## Macaca fascicularis Polysaccharide biosynthesis domain-containing protein (EGM_18923) [A0A8J8YCK4]

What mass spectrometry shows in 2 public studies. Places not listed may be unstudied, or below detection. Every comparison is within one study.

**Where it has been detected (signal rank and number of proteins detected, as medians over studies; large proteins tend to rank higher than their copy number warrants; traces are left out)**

  spinal cord: rank 2200 of 5200 (1 study)
  liver: rank 2100 of 4300 (1 study)
  cerebral cortex: rank 3200 of 5300 (1 study)